SNTA1 – Alpha-1-syntrophin in Homo sapiens

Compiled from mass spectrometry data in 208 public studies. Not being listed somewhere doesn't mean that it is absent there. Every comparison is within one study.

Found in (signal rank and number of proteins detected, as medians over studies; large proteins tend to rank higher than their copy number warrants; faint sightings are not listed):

* brainstem [#290 of 4000 (1 study)]
* olfactory bulb [#350 of 3000 (2 studies, 290 to 420)]
* interventricular septum [#490 of 5400 (1 study)]
* right ventricle myocardium [#360 of 2600 (1 study)]
* right atrium [#510 of 5200 (2 studies, 490 to 520)]
* left atrium [#540 of 5300 (1 study)]
* left ventricle [#590 of 5600 (4 studies, 410 to 870)]
* left ventricle myocardium [#410 of 2700 (2 studies, 330 to 500)]
* heart left ventricle [#460 of 3100 (5 studies, 350 to 710)]
* prefrontal cortex [#620 of 5000 (2 studies, 300 to 940)]
* entorhinal cortex [#680 of 4800 (1 study)]
* CA1 region of hippocampus [#730 of 5300 (1 study)]
* left atrial appendage [#480 of 2200 (1 study)]
* myocardium [#570 of 2800 (1 study)]
* hippocampus [#690 of 4100 (4 studies, 600 to 1000)]
* middle temporal gyrus [#630 of 3200 (1 study)]
* type 1 skeletal muscle fibers [#480 of 1900 (1 study)]
* glioblastoma [#910 of 6400 (3 studies, 650 to 5400)]
* perirhinal cortex [#800 of 4900 (1 study)]
* iPSC-derived cardiomyocytes [#790 of 4600 (6 studies, 340 to 4300)]
* heart [#610 of 2800 (5 studies, 460 to 1000)]
* stem cell-derived cardiomyocyte aggregates [#730 of 4000 (1 study)]
* cardiac organoids [#850 of 5200 (2 studies, 680 to 1000)]
* type 2 skeletal muscle fibers [#520 of 1900 (1 study)]
* right atrial appendage [#780 of 3900 (1 study)]
* muscle-tendon tissue [#690 of 3000 (1 study)]
* sensorimotor cortex [#720 of 3200 (1 study)]
* temporal cortex [#880 of 4800 (2 studies, 680 to 1100)]
* skeletal muscle [#590 of 2100 (17 studies, middle half 380 to 670)]
* white matter [#750 of 3100 (4 studies, 520 to 980)]
* cardiac microtissue [#800 of 3300 (1 study)]
* dentate gyrus [#1000 of 4900 (1 study)]
* cerebral cortex [#1100 of 5500 (5 studies, 680 to 2000)]
* motor cortex [#820 of 3000 (1 study)]
* premotor cortex [#940 of 3700 (1 study)]
* skeletal muscle fibers [#790 of 2300 (6 studies, 590 to 1000)]
* trigeminal ganglion [#800 of 2300 (1 study)]
* frontal cortex [#1100 of 3700 (5 studies, 640 to 1600)]
* substantia nigra [#1300 of 5000 (2 studies, 1100 to 1400)]
* medulla oblongata [#970 of 2900 (1 study)]
* brain [#1400 of 4900 (4 studies, 560 to 2000)]
* occipital cortex [#1300 of 3800 (1 study)]
* temporal lobe [#1300 of 3800 (1 study)]
* cerebellum [#1300 of 3700 (5 studies, 640 to 2200)]
* Purkinje cells [#1300 of 3400 (1 study)]
* amygdala [#910 of 1700 (1 study)]
* parietal cortex [#1400 of 3700 (1 study)]
* glioblastoma tumor [#1400 of 3100 (1 study)]
* high-grade glioma [#1500 of 3500 (2 studies, 1400 to 1600)]
* glomerulus [#1200 of 1900 (3 studies, 840 to 2400)]
* dorsolateral prefrontal cortex [#1500 of 2800 (1 study)]
* occipital artery [#1800 of 4200 (1 study)]
* subcutaneous adipose tissue [#2100 of 4800 (2 studies, 1100 to 3000)]
* soleus muscle [#2100 of 4700 (2 studies, 490 to 3700)]
* thoracic aorta [#2500 of 6800 (1 study)]
* SNU-387 cells [#2500 of 6300 (2 studies, 750 to 4200)]
* meninges [#1800 of 3100 (1 study)]
* iPSC-derived cardioids [#2100 of 4600 (1 study)]
* pheochromocytoma cells [#1900 of 3600 (1 study)]
* LX-2 cells [#2800 of 7300 (2 studies, 2000 to 3500)]
* iris [#1700 of 2800 (1 study)]
* femoral artery [#2000 of 3600 (1 study)]
* BT-549 cells [#2900 of 7500 (1 study)]
* hippocampal graft (Homo sapiens with Mus musculus) [#3000 of 7600 (1 study)]
* mitral valve [#2000 of 3000 (1 study)]
* carotid atherosclerotic plaque [#2600 of 4400 (1 study)]
* SaOS-2 cells [#2900 of 5400 (2 studies, 2200 to 3600)]
* temporal artery [#2600 of 4200 (1 study)]
* kidney tubules [#2900 of 5000 (1 study)]
* K562 cells [#3500 of 7300 (4 studies, 3100 to 5300)]
* SH-SY5Y cells [#4000 of 9500 (2 studies, 2100 to 6000)]
* kidney tubulointerstitium [#3500 of 6800 (1 study)]
* D283 Med cells [#4200 of 9600 (1 study)]
* iPSC-derived retinal pigment epithelium [#3700 of 7600 (1 study)]
* anterior lens capsule [#3200 of 5500 (1 study)]
* retinal pigment epithelium [#3700 of 7100 (1 study)]
* iPSC-derived cardiac cells [#3600 of 6800 (1 study)]
* HFFF-TERT fibroblasts (Homo sapiens with human cytomegalovirus) [#3400 of 5800 (1 study)]
* liver [#3800 of 7000 (2 studies, 2500 to 5200)]
* iPSC-derived astrocytes [#3400 of 5200 (1 study)]
* HMC3 cells [#4300 of 8100 (2 studies, 3700 to 4800)]
* cerebral organoids [#4000 of 6900 (2 studies, 3500 to 4400)]
* kidney [#3600 of 5400 (2 studies, 2800 to 4300)]
* HepG2 cells [#4000 of 6600 (2 studies, 2900 to 5100)]
* breast [#4200 of 7300 (1 study)]
* SK-MEL-28 cells [#5200 of 11000 (1 study)]
* HEK293 cells [#4600 of 8200 (3 studies, 4300 to 6600)]
* synovial membrane [#4300 of 7000 (1 study)]
* LNCaP cells [#4200 of 6400 (4 studies, 3800 to 4700)]
* glioma stem cells [#4400 of 7000 (1 study)]
* HFFF-TERT fibroblasts [#4400 of 6900 (2 studies, 3600 to 5200)]
* Ishikawa cells [#4400 of 6800 (1 study)]
* NCI-H660 cells [#5200 of 9500 (1 study)]
* prostate cancer cells [#5200 of 9600 (1 study)]
* medulloblastoma [#4800 of 8200 (1 study)]
* HFFF-TERT fibroblasts (Homo sapiens with Vaccinia virus) [#4500 of 6900 (2 studies, 3700 to 5300)]
* medulloblastoma tumor [#4900 of 8300 (1 study)]
* COR-L24 cells [#5100 of 8500 (1 study)]
* skin fibroblasts [#4800 of 7300 (2 studies, 3900 to 5700)]
* pancreatic neuroendocrine neoplasm [#4700 of 7000 (1 study)]
* articular chondrocytes [#4800 of 7200 (1 study)]
* fibroblasts (Homo sapiens with Murine respirovirus) [#4900 of 7300 (1 study)]
* valve interstitial cells [#5000 of 7600 (1 study)]
* fibroblasts [#5000 of 7300 (1 study)]
* Merkel cell carcinoma xenograft tumor (Homo sapiens with Mus musculus) [#6100 of 11000 (1 study)]
* HFFF-TERT fibroblasts (Homo sapiens with Human betaherpesvirus 5) [#5300 of 7800 (1 study)]
* iPSC-derived astrocytes (Homo sapiens with JC polyomavirus) [#5300 of 7600 (1 study)]
* NCI-H2030 cells [#5400 of 7900 (1 study)]
* HAP1 cells [#5600 of 8600 (3 studies, 4400 to 5900)]
* U2OS cells [#5700 of 8700 (3 studies, 4300 to 6000)]
* iPSC-derived dopaminergic neurons [#5800 of 8800 (1 study)]
* HEK293T cells [#6100 of 9600 (3 studies, 4200 to 6700)]
* Huh7 cells [#6400 of 10000 (2 studies, 5500 to 7300)]
* PC-3 cells [#6000 of 9000 (1 study)]
* 1321N1 cells [#6900 of 11000 (1 study)]
* HCT116 cells [#7100 of 11000 (1 study)]
* LS180 cells [#7500 of 11000 (1 study)]

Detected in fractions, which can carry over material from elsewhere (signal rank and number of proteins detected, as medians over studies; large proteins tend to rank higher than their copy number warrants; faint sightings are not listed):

* angular gyrus, sarkosyl-insoluble fraction [#640 of 7500 (1 study)]
* angular gyrus, Sarkosyl-soluble fraction [#690 of 4000 (1 study)]
* spinal cord, synaptoneurosomes [#820 of 5500 (1 study)]
* frontal cortex, sarkosyl-insoluble fraction [#560 of 2100 (1 study)]
* brain, sarkosyl-insoluble fraction [#720 of 2500 (1 study)]
* cerebral cortex, synaptoneurosomes [#1200 of 5400 (1 study)]
* cerebral cortex, microvessels [#1500 of 6100 (1 study)]

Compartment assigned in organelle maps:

* cytosol, including cytoskeleton [HCC827 cells]
* plasma membrane [HEK293 cells]

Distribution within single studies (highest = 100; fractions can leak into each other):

* soft tissue cancer cell lines 100, central nervous system cancer cell lines 93, endometrium cancer cell lines 81, urinary tract cancer cells 74, down to stomach cancer cell lines 28
* MDA-MB-157 cells 100, CAL-51 cells 45, T47D cells 39, HCC1143 cells 36, down to MCF7 cells 20
* 697 cells 100, RCH-ACV cells 72, MOLT-17 cells 46, COG-LL-402h cells 39, down to SUP-B15 cells 11
* adipocytes 100, white adipose tissue 93, stromal vascular fraction 9

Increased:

* 10-week cortical organoids differentiated from human induced pluripotent stem cells vs human induced pluripotent stem cells (UCLiOO017-A-1 line); cortical organoids (IDMA medium) vs undifferentiated iPSCs: quantified only in IDMA organoid (n=3)
* adipocytes differentiated in culture from stromal vascular fraction cells of human subcutaneous adipose tissue; rosiglitazone vs solvent control: 3.9x (n=7)
* human GSC456 glioblastoma stem cells; YRDC knockdown vs control knockdown, both in high threonine medium: 1.7x (n=4)
* total lysate of human IMR90 lung fibroblasts; replicative senescent vs proliferative: 2.5x (n=4)
* H9 human embryonic stem cells differentiating into induced neurons by NGN2 induction; day 2 vs day 0 of neuronal differentiation: 1.3x (n=2)
* H9 human embryonic stem cells differentiating into induced neurons by NGN2 induction; day 8 vs day 0 of neuronal differentiation: 1.4x (n=2)
* human iPSC-derived cardiomyocytes; day 60 vs day 5 of maturation, wild type: 73x (n=3)
* human iPSC-derived cardiomyocytes; day 60 vs day 5 of maturation, cTnC D65A mutant: 82x (n=3)
* human induced pluripotent stem cells differentiated into keratinocytes in culture; passage 0 vs day 17 of differentiation: quantified only in Passage 0 (n=5)
* human iPSC-derived macrophages (KOLF2 line) differentiated in culture; LPS (24 h) vs unstimulated: 2x (n=3)
* human K562 cells with SNORD91A gene inactivated; PMA vs untreated, in SNORD91A-inactivated cells: quantified only in SNORD91A KO PMA (n=4)
* human LNCaP prostate cancer cells vs human RWPE-1 benign prostate epithelial cells; LNCaP prostate cancer cells vs benign RWPE-1 cells, both in MEM: quantified only in LNCaP (n=3)
* human MDA-MB-231 breast cancer cells; CD44 siRNA knockdown vs control: 1.5x (n=3)
* human OCI-Ly7 diffuse large B cell lymphoma cells; EZH2 inhibitor vs DMSO: 2x (n=4)
* human PC3 prostate cancer cells vs human RWPE-1 benign prostate epithelial cells; PC3 prostate cancer cells vs benign RWPE-1 cells, both in MEM: quantified only in PC3 (n=3)
* human ReNcell neural stem cells differentiated into neurons; day 3 vs day 0 of neuronal induction, 2D culture: 2.7x (n=2)
* human ReNcell neural stem cells differentiated into neurons; day 8 vs day 0 of neuronal induction, 2D culture: 4.8x (n=2)
* human ReNcell neural stem cells differentiated into neurons; day 18 vs day 0 of neuronal induction, 2D culture: 6.2x (n=2)
* human ReNcell neural stem cells differentiated into neurons; day 3 vs day 0 of neuronal induction, 3D culture: 3x (n=2); this study has 2 more such comparisons
* laser-microdissected grey matter of temporal cortex from human post-mortem brain; semantic dementia vs non-demented controls: 1.8x (n=22)
* laser-microdissected formalin-fixed post-mortem human brain tissue; MS chronic inactive lesion vs control white matter: 4.9x (n=3)

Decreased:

* surgically resected breast tissue from patients with triple-negative breast cancer; triple-negative breast tumor vs matched adjacent non-tumor tissue: 3x (n=9)
* brain microvessels isolated from post-mortem human cortex; development group (neonates and infants) vs children and adults: 3.8x (n=10)
* cultured human cells; FBL knockdown vs scrambled control, 96 h: 1.7x (n=3)
* human HEK293 wild-type cells; hypoxia (1% O2, 1 week) vs normoxia (21% O2): 2.2x (n=3)
* human HEK293T cells; chronic heat stress 39 °C for 1 day vs 37 °C, wild type: 2.5x (n=3)
* human HEK293T cells; chronic heat stress 39 °C for 1 day vs 37 °C, Hsp90α knockout: 1.8x (n=3)
* human HEK293T cells; chronic heat stress 39 °C for 4 days vs 37 °C, Hsp90α knockout: 1.7x (n=3)
* human Hep3B hepatoma cells with endogenous PNPLA3 (HiBiT-tagged); PNPLA3-I148M vs wild-type PNPLA3, both treated with oleic acid for 16 h: 1.6x (n=8)
* human HepG2 hepatoma cells; diclofenac vs DMSO vehicle: 1.5x (n=3)
* H9 human embryonic stem cells differentiating into induced neurons by NGN2 induction; day 6 vs day 0 of neuronal differentiation: 1.3x (n=2)
* H9 human embryonic stem cells differentiating into induced neurons by NGN2 induction; day 12 vs day 0 of neuronal differentiation: 1.8x (n=2)
* human induced pluripotent stem cells 201B7 vs human dermal fibroblasts HDF1388 in culture; iPSC 201B7 vs parental dermal fibroblasts: 1.9x (n=3)
* left ventricular myocardium of human hearts; HFrEF without right ventricular dysfunction vs non-failing donor hearts: 1.6x (n=10)
* left ventricular myocardium of human hearts; HFrEF with right ventricular dysfunction vs non-failing donor hearts: 1.9x (n=10)
* human PC3 cells; compound T (48 h) vs DMSO: 1.8x (n=3)
* human induced pluripotent stem cell-derived retinal pigment epithelium monolayers; 48 h after enzymatic dissociation vs undissociated monolayer: 1.6x (n=3)
* right ventricular myocardium of human hearts; HFrEF with right ventricular dysfunction vs non-failing donor hearts: 1.8x (n=10)
* in vitro differentiated human SGBS adipocytes; 10 µM TBBPA vs DMSO (8 days): 2.8x (n=4)

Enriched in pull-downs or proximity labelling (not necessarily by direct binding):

* streptavidin pull-downs from human Flp-In T-REx HEK293 cells expressing BirA* fusion proteins, treated with tetracycline and biotin; EPHB6-BirA*-FLAG pull-down vs YFP-BirA*-FLAG control: 6.5x (n=3)

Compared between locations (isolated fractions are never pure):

* Homo sapiens; primary adipocytes vs stromal vascular fraction: 11x higher (n=7)
* extracellular vesicles isolated by density gradient from postmortem brain tissue of individuals with Alzheimer's disease; density fraction 4 (endo-lysosomal-enriched EVs) vs fraction 1 (plasma membrane-enriched EVs): 8.7x higher (n=8)
* extracellular vesicles isolated by density gradient from postmortem brain tissue of individuals with Alzheimer's disease; density fraction 8 vs fraction 1: 9.2x higher (n=5)
* cortical brain tissue of healthy adult humans; isolated cerebral vessels vs bulk cortical tissue: 2x lower (n=4)
* Homo sapiens; whole adipose tissue vs stromal vascular fraction: 10x higher (n=7)

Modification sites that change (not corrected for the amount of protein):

* K213 ubiquitylation (GlyGly on lysine) (Q13424): left atrial appendage tissue of patients undergoing cardiac valve surgery; atrial fibrillation vs sinus rhythm: 1.5x higher (n=3)
* S101 phosphorylation (Q13424): human HaCaT cells; 10% serum (10 min) vs untreated: 21x higher (n=4)
* S101 phosphorylation (Q13424): human MIA PaCa-2 cells; 10% serum (10 min) vs untreated: 18x higher (n=4)
* S189 phosphorylation (Q13424): human cardiac myocytes (HCM) in culture; 10% serum (10 min) vs untreated: 2.7x lower (n=4)
* S189 phosphorylation (Q13424): human DLD-1 cells; 10% serum (10 min) vs untreated: 3.4x lower (n=4)
* S189 phosphorylation (Q13424): human HaCaT cells; 10% serum (10 min) vs untreated: 1.9x lower (n=4)
* S189 phosphorylation (Q13424): human HEK293 cells; 14H SGK inhibitor vs DMSO, both with IGF1: 1.4x lower (n=3)
* S189 phosphorylation (Q13424): human ML-1 cells; 10% serum (10 min) vs untreated: 2.5x lower (n=4)
* S189 phosphorylation (Q13424): human RPE1 epithelial cells; DYRK1B-SFB overexpression (doxycycline, 36 h) vs DYRK1B control line: 1.3x lower (n=2)
* S193 phosphorylation (Q13424): human BT-474 cells; 10% serum (10 min) vs untreated: 2.8x higher (n=4)
* S193 phosphorylation (Q13424): human DLD-1 cells; 10% serum (10 min) vs untreated: 2.7x higher (n=4)
* S193 phosphorylation (Q13424): human HEK293 cells; 14H SGK inhibitor vs DMSO, both with IGF1: 1.4x lower (n=3)
* S201 phosphorylation (Q13424): human NCI-H358 lung cancer cells; MRTX1257 (24 h) vs DMSO: 1.4x higher (n=4)
* S201 phosphorylation (Q13424): human NCI-H358 lung cancer cells; MRTX1257 (72 h) vs DMSO: 1.5x higher (n=4)
* S201 phosphorylation (Q13424): left ventricle myocardium of adult humans; advanced heart failure vs non-failing control: 2.4x lower (n=8)
* S201 phosphorylation (Q13424): human SW-480 colorectal adenocarcinoma cells; LB-100 (4 µM, 12 h) vs untreated: 3.2x lower (n=4)